Compounds identified by LC-MS/MS in pine nuts (Pinus sp.)

Pine nuts were extracted with ethanol and run on reversed-phase liquid chromatography coupled to positive-mode tandem mass spectrometry. Compound names come from matching fragment spectra against spectral libraries, which identifies only a fraction of the metabolites present.

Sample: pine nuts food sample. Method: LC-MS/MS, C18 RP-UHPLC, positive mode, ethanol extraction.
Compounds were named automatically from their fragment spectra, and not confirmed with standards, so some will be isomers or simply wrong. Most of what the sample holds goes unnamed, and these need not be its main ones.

  1-beta-D-Glucopyranosyl-tryptophan
  Arginine
  Dicoumaroylspermidine
  Histidine
  Tryptophan

Arginine is among the matches, which fits pine nuts being seeds rich in arginine-containing storage proteins and free arginine. Dicoumaroylspermidine is a hydroxycinnamic acid amide of a polyamine, a class made by many plants.